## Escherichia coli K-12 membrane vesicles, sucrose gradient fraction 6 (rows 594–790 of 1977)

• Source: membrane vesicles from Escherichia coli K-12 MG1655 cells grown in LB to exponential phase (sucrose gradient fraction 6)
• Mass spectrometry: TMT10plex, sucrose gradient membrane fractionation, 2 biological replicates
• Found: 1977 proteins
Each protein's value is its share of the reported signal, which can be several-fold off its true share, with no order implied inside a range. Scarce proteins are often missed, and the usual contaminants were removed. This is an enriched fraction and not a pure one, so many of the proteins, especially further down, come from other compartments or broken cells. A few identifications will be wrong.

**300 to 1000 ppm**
gene name	description
amiD	N-acetylmuramoyl-L-alanine amidase AmiD
ampG	Anhydromuropeptide permease
arcA	Aerobic respiration control protein ArcA
aroG	Phospho-2-dehydro-3-deoxyheptonate aldolase, Phe-sensitive
asnB	Asparagine synthetase B [glutamine-hydrolyzing]
aspA	Aspartate ammonia-lyase
aspS	Aspartate--tRNA ligase
atpE	ATP synthase subunit c
baeS	Signal transduction histidine-protein kinase BaeS
bcsG	Cellulose biosynthesis protein BcsG
brnQ	Branched-chain amino acid permease BrnQ
cadA	Inducible lysine decarboxylase
cadB	Cadaverine/lysine antiporter
ccmE	Cytochrome c-type biogenesis protein CcmE
crr	PTS system glucose-specific EIIA component
cusS	Sensor histidine kinase CusS
cyaA	Adenylate cyclase
dauA	C4-dicarboxylic acid transporter DauA
dcuC	Anaerobic C4-dicarboxylate transporter DcuC
dedA	Protein DedA
degQ	Periplasmic pH-dependent serine endoprotease DegQ
degS	Serine endoprotease DegS
deoA	Thymidine phosphorylase
dgcI	Probable diguanylate cyclase DgcI
dgkA	Diacylglycerol kinase
dnaX	DNA polymerase III subunit tau
dsbE	Thiol:disulfide interchange protein DsbE
eptB	Kdo(2)-lipid A phosphoethanolamine 7''-transferase
fabA	3-hydroxydecanoyl-[acyl-carrier-protein] dehydratase
fabZ	3-hydroxyacyl-[acyl-carrier-protein] dehydratase FabZ
fadD	Long-chain-fatty-acid--CoA ligase
fbaA	Fructose-bisphosphate aldolase class 2
fbp	Fructose-1,6-bisphosphatase class 1
fdnI	Formate dehydrogenase, nitrate-inducible, cytochrome b556(Fdn) subunit
fdoI	Formate dehydrogenase, cytochrome b556(fdo) subunit
fkpA	FKBP-type peptidyl-prolyl cis-trans isomerase FkpA
flhA	Flagellar biosynthesis protein FlhA
fnr	Fumarate and nitrate reduction regulatory protein
ftsA	Cell division protein FtsA
ftsW	Probable peptidoglycan glycosyltransferase FtsW
fxsA	UPF0716 protein FxsA
galP	Galactose-proton symporter
ghxP	Guanine/hypoxanthine permease GhxP
glf	UDP-galactopyranose mutase
glnP	Glutamine transport system permease protein GlnP
glpF	Glycerol uptake facilitator protein
glpX	Fructose-1,6-bisphosphatase 1 class 2
gsiA	Glutathione import ATP-binding protein GsiA
hdeD	Protein HdeD
helD	DNA helicase IV
hemA	Glutamyl-tRNA reductase
hflD	High frequency lysogenization protein HflD
hflX	GTPase HflX
hisP	Histidine/lysine/arginine/ornithine transport ATP-binding protein HisP
hsdR	Type I restriction enzyme EcoKI endonuclease subunit
hybA	Hydrogenase-2 operon protein HybA
hybO	Hydrogenase-2 small chain
inaA	Protein InaA
lptA	Lipopolysaccharide export system protein LptA
lptC	Lipopolysaccharide export system protein LptC
lpxH	UDP-2,3-diacylglucosamine hydrolase
lpxK	Tetraacyldisaccharide 4'-kinase
lpxT	Lipid A 1-diphosphate synthase
maeB	NADP-dependent malic enzyme
malE	Maltose/maltodextrin-binding periplasmic protein
malX	PTS system maltose-specific EIICB component
mdlB	Multidrug resistance-like ATP-binding protein MdlB
mdtB	Multidrug resistance protein MdtB
menA	1,4-dihydroxy-2-naphthoate octaprenyltransferase
mepM	Murein DD-endopeptidase MepM
miaB	tRNA-2-methylthio-N(6)-dimethylallyladenosine synthase
mlaE	Intermembrane phospholipid transport system permease protein MlaE
mltB	Membrane-bound lytic murein transglycosylase B
mnmE	tRNA modification GTPase MnmE
modC	Molybdenum import ATP-binding protein ModC
murJ	Lipid II flippase MurJ
nagC	DNA-binding transcriptional dual regulator NagC
nanA	N-acetylneuraminate lyase
napA	Periplasmic nitrate reductase
nhaB	Na(+)/H(+) antiporter NhaB
nirC	Nitrite transporter NirC
nmpC	Putative outer membrane porin protein NmpC
nuoA	NADH-quinone oxidoreductase subunit A
nuoJ	NADH-quinone oxidoreductase subunit J
nusA	Transcription termination/antitermination protein NusA
otsA	Trehalose-6-phosphate synthase
perM	Putative permease PerM
pflA	Pyruvate formate-lyase 1-activating enzyme
pgk	Phosphoglycerate kinase
pheA	Bifunctional chorismate mutase/prephenate dehydratase
phoE	Outer membrane porin PhoE
phoR	Phosphate regulon sensor protein PhoR
phoU	Phosphate-specific transport system accessory protein PhoU
pmbA	Metalloprotease PmbA
pncB	Nicotinate phosphoribosyltransferase
potC	Spermidine/putrescine transport system permease protein PotC
pqiC	Intermembrane transport lipoprotein PqiC
pstA	Phosphate transport system permease protein PstA
qseC	Sensor protein QseC
rep	ATP-dependent DNA helicase Rep
rfbA	Glucose-1-phosphate thymidylyltransferase 1
rhlE	ATP-dependent RNA helicase RhlE
ribF	Bifunctional riboflavin kinase/FMN adenylyltransferase
rimO	Ribosomal protein uS12 methylthiotransferase RimO
rlmL	Ribosomal RNA large subunit methyltransferase K/L
rluB	Ribosomal large subunit pseudouridine synthase B
rluC	Ribosomal large subunit pseudouridine synthase C
rpsF	Small ribosomal subunit protein bS6
rpsN	Small ribosomal subunit protein uS14
rpsU	Small ribosomal subunit protein bS21
rstB	Sensor protein RstB
rsxE	Ion-translocating oxidoreductase complex subunit E
sanA	Protein SanA
sapB	Putrescine export system permease protein SapB
sapF	Putrescine export system ATP-binding protein SapF
sdhD	Succinate dehydrogenase hydrophobic membrane anchor subunit
secG	Protein-export membrane protein SecG
selD	Selenide, water dikinase
sucD	Succinate--CoA ligase [ADP-forming] subunit alpha
surA	Chaperone SurA
talB	Transaldolase B
tatE	Sec-independent protein translocase protein TatE
thiI	tRNA sulfurtransferase
topA	DNA topoisomerase 1
trhO	tRNA uridine(34) hydroxylase
trhP	tRNA hydroxylation protein P
trmJ	tRNA (cytidine/uridine-2'-O-)-methyltransferase TrmJ
trpB	Tryptophan synthase beta chain
tsr	Methyl-accepting chemotaxis protein I
tyrS	Tyrosine--tRNA ligase
uacR	Putative uric acid sigma-54-dependent transcriptional regulator UacR
upp	Uracil phosphoribosyltransferase
uspA	Universal stress protein A
uspF	Universal stress protein F
uvrA	UvrABC system protein A
waaL	O-antigen ligase
yajR	Inner membrane transport protein YajR
ybaY	Uncharacterized lipoprotein YbaY
ybeZ	PhoH-like protein
ybiS	Probable L,D-transpeptidase YbiS
yccA	Modulator of FtsH protease YccA
ychF	Ribosome-binding ATPase YchF
ycjF	UPF0283 membrane protein YcjF
ycjN	Putative ABC transporter periplasmic-binding protein YcjN
ydfG	NADP-dependent 3-hydroxy acid dehydrogenase YdfG
ydiY	Uncharacterized protein YdiY
yeaY	Uncharacterized lipoprotein YeaY
yedI	Inner membrane protein YedI
yejF	Uncharacterized ABC transporter ATP-binding protein YejF
yfjW	Uncharacterized protein YfjW
ygiQ	UPF0313 protein YgiQ
yhaM	UPF0597 protein YhaM
yheO	Uncharacterized protein YheO
yhfK	Uncharacterized protein YhfK
yhjJ	Protein YhjJ
yiaD	Probable lipoprotein YiaD
yibQ	Uncharacterized protein YibQ
yidE	Putative transport protein YidE
yiiQ	Uncharacterized protein YiiQ
yjbB	Putative inorganic phosphate export protein YjbB
yjgR	Uncharacterized protein YjgR
yjiN	Uncharacterized protein YjiN
ynfB	UPF0482 protein YnfB
ypdA	Sensor histidine kinase YpdA
ypfJ	Uncharacterized protein YpfJ
yqjE	Inner membrane protein YqjE
yrbL	Uncharacterized protein YrbL
ytfB	Cell division protein YtfB
zntB	Zinc transport protein ZntB

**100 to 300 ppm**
gene	name
aroP	Aromatic amino acid transport protein AroP
creA	Protein CreA
exuR	Exu regulon transcriptional regulator
fabB	3-oxoacyl-[acyl-carrier-protein] synthase 1
fetB	Probable iron export permease protein FetB
ispA	Farnesyl diphosphate synthase
mcrB	Type IV methyl-directed restriction enzyme EcoKMcrB subunit
murF	UDP-N-acetylmuramoyl-tripeptide--D-alanyl-D-alanine ligase
nhaA	Na(+)/H(+) antiporter NhaA
pgi	Glucose-6-phosphate isomerase
pldB	Lysophospholipase L2
ppx	Exopolyphosphatase
preT	NAD-dependent dihydropyrimidine dehydrogenase subunit PreT
pspC	Phage shock protein C
rnb	Exoribonuclease 2
rph	Truncated inactive ribonuclease PH
slt	Soluble lytic murein transglycosylase
tyrA	T-protein
yagU	Inner membrane protein YagU
yajI	Uncharacterized lipoprotein YajI
ybjS	Uncharacterized protein YbjS
ybjT	Putative NAD(P)-binding protein YbjT
ycaO	Ribosomal protein S12 methylthiotransferase accessory factor YcaO
yeeA	Inner membrane protein YeeA
yfiF	Uncharacterized tRNA/rRNA methyltransferase YfiF
ygiC	Putative acid--amine ligase YgiC
ynbE	Outer membrane lipoprotein YnbE
ytjB	Probable inner membrane protein Smp